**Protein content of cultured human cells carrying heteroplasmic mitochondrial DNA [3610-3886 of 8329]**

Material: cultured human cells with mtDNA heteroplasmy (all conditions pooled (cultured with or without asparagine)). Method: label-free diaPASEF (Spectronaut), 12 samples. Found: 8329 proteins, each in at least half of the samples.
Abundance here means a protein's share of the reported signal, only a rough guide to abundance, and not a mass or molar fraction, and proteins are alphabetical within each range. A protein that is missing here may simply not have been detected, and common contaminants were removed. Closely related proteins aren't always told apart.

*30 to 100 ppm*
  ATP-binding cassette sub-family D member 1 (ABCD1)
  Abl interactor 2 (ABI2)
  Malonate--CoA ligase ACSF3, mitochondrial (ACSF3)
  Activin receptor type-1 (ACVR1)
  Adenosine kinase (ADK)
  AF4/FMR2 family member 4 (AFF4)
  A-kinase anchor protein 17A (AKAP17A)
  Succinate-semialdehyde dehydrogenase, mitochondrial (ALDH5A1)
  Anthrax toxin receptor 2 (ANTXR2)
  Apolipoprotein E (APOE)
  MICOS complex subunit MIC27 (APOOL)
  Rho GTPase-activating protein 29 (ARHGAP29)
  E3 ubiquitin-protein ligase ARIH1 (ARIH1)
  ADP-ribosylation factor-like protein 6-interacting protein 4 (ARL6IP4)
  Aryl hydrocarbon receptor nuclear translocator (ARNT)
  Tether containing UBX domain for GLUT4 (ASPSCR1)
  Cyclic AMP-dependent transcription factor ATF-6 beta (ATF6B)
  Galactosylgalactosylxylosylprotein 3-beta-glucuronosyltransferase 3 (B3GAT3)
  Beta-1,3-glucosyltransferase (B3GLCT)
  Fibronectin (B4DN21)
  cDNA FLJ58111, highly similar to Plexin-D1 (B4DRU3)
  cDNA FLJ54018, highly similar to PDZ and LIM domain protein 5 (B7Z481)
  cDNA FLJ57321, moderately similar to Moesin (B7Z4C7)
  BBSome complex member BBS1 (BBS1)
  Breast cancer anti-estrogen resistance protein 3 (BCAR3)
  UPF0461 protein C5orf24 (C5orf24)
  UPF0488 protein C8orf33 (C8orf33)
  UPF0598 protein C8orf82 (C8orf82)
  Splicing factor Cactin (CACTIN)
  Cystathionine beta-synthase (CBS)
  Coiled-coil and C2 domain-containing protein 1A (CC2D1A)
  Thyroid transcription factor 1-associated protein 26 (CCDC59)
  Coiled-coil domain-containing protein 85C (CCDC85C)
  Cell cycle progression protein 1 (CCPG1)
  Cadherin-4 (CDH4)
  Cyclin-dependent kinase 9 (CDK9)
  Cadherin EGF LAG seven-pass G-type receptor 1 (CELSR1)
  CGG triplet repeat-binding protein 1 (CGGBP1)
  Coiled-coil-helix-coiled-coil-helix domain-containing protein 5 (CHCHD5)
  Chromodomain-helicase-DNA-binding protein 1-like (CHD1L)
  Protein capicua homolog (CIC)
  Protein CIP2A (CIP2A)
  Cytoskeleton-associated protein 2 (CKAP2)
  CAP-Gly domain-containing linker protein 1 (CLIP1)
  Clustered mitochondria protein homolog (CLUH)
  Conserved oligomeric Golgi complex subunit 2 (COG2)
  Collagen alpha-1(II) chain (COL2A1)
  COMM domain-containing protein 10 (COMMD10)
  Catechol O-methyltransferase domain-containing protein 1 (COMTD1)
  Protein disulfide isomerase CRELD1 (CRELD1)
  Cysteine-rich and transmembrane domain-containing protein 1 (CYSTM1)
  Cytohesin-2 (CYTH2)
  D-2-hydroxyglutarate dehydrogenase, mitochondrial (D2HGDH)
  DDB1- and CUL4-associated factor 1 (DCAF1)
  Deoxycytidine kinase (DCK)
  Dynactin subunit 5 (DCTN5)
  DCN1-like protein 1 (DCUN1D1)
  Probable ATP-dependent RNA helicase DDX20 (DDX20)
  DENN domain-containing protein 10 (DENND10)
  Deoxyguanosine kinase, mitochondrial (DGUOK)
  DnaJ homolog subfamily C member 30, mitochondrial (DNAJC30)
  DnaJ homolog subfamily C member 8 (DNAJC8)
  tRNA-dihydrouridine(20) synthase [NAD(P)+]-like (DUS2)
  Dual specificity protein phosphatase 3 (DUSP3)
  Embryonic ectoderm development (EED)
  Elongation factor-like GTPase 1 (EFL1)
  Eukaryotic translation initiation factor 4E type 2 (EIF4E2)
  Ectopic P granules protein 5 homolog (EPG5)
  Exocyst complex component 3 (EXOC3)
  Fas apoptotic inhibitory molecule 1 (FAIM)
  Protein FAM136A (FAM136A)
  Phenylalanine--tRNA ligase, mitochondrial (FARS2)
  IgG receptor FcRn large subunit p51 (FCGRT)
  Fibroblast growth factor receptor 1 (FGFR1)
  FHF complex subunit HOOK-interacting protein 2B (FHIP2B)
  Four and a half LIM domains protein 3 (FHL3)
  Peptidyl-prolyl cis-trans isomerase FKBP5 (FKBP5)
  Focadhesin (FOCAD)
  Lysosomal alpha-glucosidase (GAA)
  Glutathione hydrolase 7 (GGT7)
  Glycerol kinase (GK)
  Glomulin (GLMN)
  Mannose-1-phosphate guanylyltransferase catalytic subunit beta (GMPPB)
  Guanine nucleotide-binding protein subunit beta-4 (GNB4)
  GPI-anchor transamidase component GPAA1 (GPAA1)
  Golgi pH regulator A (GPR89A/GPR89B)
  Growth factor receptor-bound protein 2 (GRB2)
  Glutathione S-transferase Mu 1 (GSTM1)
  Transcription initiation factor IIB (GTF2B)
  Translation factor GUF1, mitochondrial (GUF1)
  Histone deacetylase 1 (HDAC1)
  E3 ubiquitin-protein ligase HECTD1 (HECTD1)
  Protein HEXIM1 (HEXIM1)
  Protein HGH1 homolog (HGH1)
  Isopentenyl-diphosphate Delta-isomerase 1 (IDI1)
  Interferon-induced protein with tetratricopeptide repeats 5 (IFIT5)
  Integrin-linked kinase-associated serine/threonine phosphatase 2C (ILKAP)
  Chromatin-remodeling ATPase INO80 (INO80)
  Phosphatidylinositol 3,4,5-trisphosphate 5-phosphatase 2 (INPPL1)
  Integrator complex subunit 14 (INTS14)
  Interferon-stimulated 20 kDa exonuclease-like 2 (ISG20L2)
  Pre-mRNA-splicing factor ISY1 homolog (ISY1)
  Protein ITPRID2 (ITPRID2)
  ITSN2 (ITSN2)
  KIF-binding protein (KIFBP)
  Glutathione S-transferase LANCL1 (LANCL1)
  DNA ligase 1 (LIG1)
  Lethal(2) giant larvae protein homolog 1 (LLGL1)
  Lysophospholipid acyltransferase 5 (LPCAT3)
  Lysophospholipid acyltransferase LPCAT4 (LPCAT4)
  Leucine-rich repeat and WD repeat-containing protein 1 (LRWD1)
  Protein LSM14 homolog A (LSM14A)
  Leucine zipper transcription factor-like protein 1 (LZTFL1)
  Mitotic spindle assembly checkpoint protein MAD2A (MAD2L1)
  Mapk-regulated corepressor-interacting protein 1 (MCRIP1)
  Mediator of RNA polymerase II transcription subunit 27 (MED27)
  Multiple epidermal growth factor-like domains protein 8 (MEGF8)
  Mitofusin-1 (MFN1)
  Lysosomal dipeptide transporter MFSD1 (MFSD1)
  Alpha-1,6-mannosyl-glycoprotein 2-beta-N-acetylglucosaminyltransferase (MGAT2)
  Protein MIS12 homolog (MIS12)
  E3 ubiquitin-protein ligase makorin-2 (MKRN2)
  Myeloid leukemia factor 2 (MLF2)
  MORC family CW-type zinc finger protein 3 (MORC3)
  Mortality factor 4-like protein 1 (MORF4L1)
  M-phase phosphoprotein 8 (MPHOSPH8)
  55 kDa erythrocyte membrane protein (MPP1)
  Myelin protein zero-like protein 1 (MPZL1)
  Small ribosomal subunit protein uS12m (MRPS12)
  RNA-binding protein Musashi homolog 2 (MSI2)
  RCR-type E3 ubiquitin transferase (MYCBP2)
  Myelin expression factor 2 (MYEF2)
  N-alpha-acetyltransferase 10 (NAA10)
  N-alpha-acetyltransferase 25, NatB auxiliary subunit (NAA25)
  N-alpha-acetyltransferase 35, NatC auxiliary subunit (NAA35)
  Nucleus accumbens-associated protein 1 (NACC1)
  Condensin-2 complex subunit D3 (NCAPD3)
  Nuclear cap-binding protein subunit 2 (NCBP2)
  Protein NDRG3 (NDRG3)
  NADH dehydrogenase [ubiquinone] 1 alpha subcomplex subunit 6 (NDUFA6)
  NADH dehydrogenase [ubiquinone] 1 alpha subcomplex assembly factor 3 (NDUFAF3)
  NADH dehydrogenase [ubiquinone] 1 alpha subcomplex assembly factor 4 (NDUFAF4)
  NADH dehydrogenase [ubiquinone] 1 beta subcomplex subunit 3 (NDUFB3)
  Ribosome quality control complex subunit NEMF (NEMF)
  Nuclear transcription factor Y subunit gamma (NFYC)
  Nidogen-2 (NID2)
  Nipped-B-like protein (NIPBL)
  Nucleoside diphosphate kinase 6 (NME6)
  Ribosome biogenesis protein NOP53 (NOP53)
  Nuclear receptor-binding protein (NRBP1)
  Nuclear exosome regulator NRDE2 (NRDE2)
  Histone-lysine N-methyltransferase NSD3 (NSD3)
  Nucleoporin NUP42 (NUP42)
  Nucleolar and spindle-associated protein 1 (NUSAP1)
  Nuclear valosin-containing protein-like (NVL)
  Prolyl 3-hydroxylase OGFOD1 (OGFOD1)
  2-oxoglutarate and iron-dependent oxygenase domain-containing protein 3 (OGFOD3)
  tRNA N6-adenosine threonylcarbamoyltransferase (OSGEP)
  Oxidoreductase NAD-binding domain-containing protein 1 (OXNAD1)
  Protein mono-ADP-ribosyltransferase PARP12 (PARP12)
  Protein PAXX (PAXX)
  Programmed cell death 1 ligand 2 (PDCD1LG2)
  Phosducin-like protein 3 (PDCL3)
  PRKCA-binding protein (PICK1)
  Phosphatidylinositol 3-kinase catalytic subunit type 3 (PIK3C3)
  Phosphoinositide 3-kinase regulatory subunit 4 (PIK3R4)
  Pyridoxal phosphate homeostasis protein (PLPBP)
  Protein TMEPAI (PMEPA1)
  DNA polymerase delta subunit 2 (POLD2)
  DNA-directed RNA polymerase III subunit RPC1 (POLR3A)
  DNA-directed RNA polymerase, mitochondrial (POLRMT)
  Ribonuclease P protein subunit p29 (POP4)
  POU domain, class 2, transcription factor 1 (POU2F1)
  Peptidyl-prolyl cis-trans isomerase-like 1 (PPIL1)
  Serine/threonine-protein phosphatase 2B catalytic subunit beta isoform (PPP3CB)
  Serine/threonine-protein phosphatase 6 catalytic subunit (PPP6C)
  cAMP-dependent protein kinase catalytic subunit beta (PRKACB)
  Protein kinase C iota type (PRKCI)
  Serine/threonine-protein kinase D1 (PRKD1)
  Proteasome activator complex subunit 4 (PSME4)
  Polypyrimidine tract-binding protein 3 (PTBP3)
  Phosphatidylserine synthase 2 (PTDSS2)
  Prostaglandin F2 receptor negative regulator (PTGFRN)
  Paxillin (PXN)
  Glycerol-3-phosphate acyltransferase 1, mitochondrial (Q86T70)
  PRO2051 (Q9H3B0)
  Ras-related protein Rab-3D (RAB3D)
  Ras-related protein Rab-9A (RAB9A)
  Ras-specific guanine nucleotide-releasing factor RalGPS2 (RALGPS2)
  Ran-binding protein 9 (RANBP9)
  RNA-binding protein 6 (RBM6)
  REST corepressor 1 (RCOR1)
  Rho-related GTP-binding protein RhoJ (RHOJ)
  Ribosomal oxygenase 1 (RIOX1)
  E3 ubiquitin ligase RNF121 (RNF121)
  E3 ubiquitin-protein ligase RNF170 (RNF170)
  Replication protein A 14 kDa subunit (RPA3)
  Ribosomal protein uL24-like (RPL26L1)
  Mitochondrial mRNA pseudouridine synthase RPUSD3 (RPUSD3)
  Ras-related GTP-binding protein A (RRAGA)
  Replication termination factor 2 (RTF2)
  Runt-related transcription factor 1 (RUNX1)
  SR-related and CTD-associated factor 8 (SCAF8)
  Syntenin-1 (SDCBP)
  Ethanolaminephosphotransferase 1 (SELENOI)
  Selenoprotein N (SELENON)
  Leukocyte elastase inhibitor (SERPINB1)
  Histone-lysine N-methyltransferase SETD1A (SETD1A)
  SHC-transforming protein 1 (SHC1)
  Shiftless antiviral inhibitor of ribosomal frameshifting protein (SHFL)
  Mitochondrial thiamine pyrophosphate carrier (SLC25A19)
  Long-chain fatty acid transport protein 1 (SLC27A1)
  Zinc transporter ZIP11 (SLC39A11)
  Electrogenic sodium bicarbonate cotransporter 1 (SLC4A4)
  Sodium/hydrogen exchanger 1 (SLC9A1)
  Sodium/hydrogen exchanger 6 (SLC9A6)
  STE20-like serine/threonine-protein kinase (SLK)
  Smad nuclear-interacting protein 1 (SNIP1)
  Sorbin and SH3 domain-containing protein 2 (SORBS2)
  Transcription factor SOX-9 (SOX9)
  Sperm-associated antigen 1 (SPAG1)
  Sperm-associated antigen 7 (SPAG7)
  Spartin (SPART)
  SPATS2-like protein (SPATS2L)
  Msx2-interacting protein (SPEN)
  SPOC domain-containing protein 1 (SPOCD1)
  SLIT-ROBO Rho GTPase-activating protein 2 (SRGAP2)
  Signal transducing adapter molecule 2 (STAM2)
  StAR-related lipid transfer protein 13 (STARD13)
  Serine/threonine-protein kinase 3 (STK3)
  Serine/threonine-protein kinase 38-like (STK38L)
  Striatin-4 (STRN4)
  Nesprin-2 (SYNE2)
  Synaptogyrin-2 (SYNGR2)
  Protein TASOR (TASOR)
  TBC1 domain family member 20 (TBC1D20)
  TBC1 domain family member 4 (TBC1D4)
  Serine/threonine-protein kinase TBK1 (TBK1)
  Teneurin-4 (TENM4)
  Terminal nucleotidyltransferase 4B (TENT4B)
  Transforming growth factor-beta receptor-associated protein 1 (TGFBRAP1)
  Thymidine kinase 2, mitochondrial (TK2)
  Transducin-like enhancer protein 1 (TLE1)
  Transmembrane and coiled-coil domains protein 1 (TMCC1)
  Transmembrane protein 11, mitochondrial (TMEM11)
  Transmembrane protein 132A (TMEM132A)
  Transmembrane protein 201 (TMEM201)
  Transmembrane protein 209 (TMEM209)
  Transmembrane protein 242 (TMEM242)
  Transmembrane and ubiquitin-like domain-containing protein 1 (TMUB1)
  Toll-interacting protein (TOLLIP)
  Torsin-4A (TOR4A)
  E3 ubiquitin-protein ligase TRIM22 (TRIM22)
  Activating signal cointegrator 1 (TRIP4)
  tRNA-splicing endonuclease subunit Sen15 (TSEN15)
  Tetratricopeptide repeat protein 19, mitochondrial (TTC19)
  Thioredoxin reductase 2, mitochondrial (TXNRD2)
  Ubiquitin-conjugating enzyme E2 J1 (UBE2J1)
  (E3-independent) E2 ubiquitin-conjugating enzyme (UBE2O)
  Ubiquitin-protein ligase E3C (UBE3C)
  Unconventional prefoldin RPB5 interactor 1 (URI1)
  Uroporphyrinogen decarboxylase (UROD)
  Ubiquitin carboxyl-terminal hydrolase 25 (USP25)
  Ubiquitin carboxyl-terminal hydrolase 48 (USP48)
  Vacuolar protein sorting-associated protein 41 homolog (VPS41)
  Winged helix repair factor 1 (WHR1)
  NEDD4-like E3 ubiquitin-protein ligase WWP2 (WWP2)
  DNA repair protein complementing XP-A cells (XPA)
  DNA repair protein XRCC1 (XRCC1)
  5'-3' exoribonuclease 1 (XRN1)
  Tyrosine-protein kinase Yes (YES1)
  Zinc finger CCCH domain-containing protein 7A (ZC3H7A)
  Palmitoyltransferase ZDHHC13 (ZDHHC13)
  Zinc finger protein 318 (ZNF318)
  Zinc finger protein 512B (ZNF512B)
  Cytoplasmic 60S subunit biogenesis factor ZNF622 (ZNF622)
  Zinc finger protein 800 (ZNF800)